# Caenorhabditis elegans let-418 – Protein let-418 [G5EBZ4]

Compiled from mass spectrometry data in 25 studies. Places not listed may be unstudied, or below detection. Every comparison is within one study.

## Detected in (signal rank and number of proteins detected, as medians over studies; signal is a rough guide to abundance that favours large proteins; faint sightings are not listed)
embryo; #490 of 1900 (1 study)
young adult; #910 of 5200 (2 studies, 600 to 1200)
gonad; #820 of 2500 (1 study)
whole animal; #1200 of 4700 (4 studies, 860 to 1600)
L4 larva; #1800 of 6000 (1 study)
whole organism; #1500 of 4100 (6 studies, 900 to 1900)
whole body; #1700 of 5100 (5 studies, 780 to 3800)
larva; #1400 of 3300 (1 study)
dauer larva; #1500 of 3100 (1 study)

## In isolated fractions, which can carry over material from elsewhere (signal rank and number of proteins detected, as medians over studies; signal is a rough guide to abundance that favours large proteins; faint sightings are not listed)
whole-animal lysate, insoluble fraction; #670 of 2700 (1 study)
whole-animal lysate, soluble fraction; #840 of 4000 (1 study)
whole animal, insoluble fraction; #1100 of 3900 (1 study)
L4 larva, mitochondria; #1700 of 5900 (1 study)

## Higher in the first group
adult day 5 vs adult day 1 [single whole adult Caenorhabditis elegans worms]: quantified only in Day 5 (n=11)
day 6 vs day 0, wild type [insoluble protein aggregates from Caenorhabditis elegans]: 2.2-fold (n=3)
ufd-3 mutant vs wild type [whole Caenorhabditis elegans worms]: 1.5-fold (n=3)

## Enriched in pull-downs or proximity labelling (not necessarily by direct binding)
anti-Lys48-linked polyubiquitin IP vs anti-FLAG control IP [immunoprecipitates from wild-type Caenorhabditis elegans at day 5 of adulthood]: quantified only in K48 polyUb IP (n=3)
telomeric DNA (TTAGGC)n pull-down vs control DNA (AGGTCA)n pull-down [biotinylated DNA pull-downs from nuclear-enriched extracts of gravid adult Caenorhabditis elegans]: 6.2-fold (n=8, technical repeats)
MSTR-1::TurboID pull-down vs wild-type N2 (no TurboID) [streptavidin pull-downs from L4-stage Caenorhabditis elegans worms grown on OP50 with biotin at 25 C]: quantified only in MSTR-1 TurboID (n=3)
Sip1 pull-down vs pre-immune serum control, at 37 °C [antiserum co-immunoprecipitations from lysate of mixed-stage Caenorhabditis elegans worms]: 3.6-fold (n=3)
Hsp16.2 pull-down vs pre-immune serum control, at 37 °C [antiserum co-immunoprecipitations from lysate of mixed-stage Caenorhabditis elegans worms]: 3.1-fold (n=3)

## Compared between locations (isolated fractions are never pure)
gonad vs intestine, single-worm tissue [Caenorhabditis elegans]: quantified only in gonad, 1 worm (n=6)
gonad vs intestine, tissue pooled from five worms [Caenorhabditis elegans]: 12-fold higher (n=4)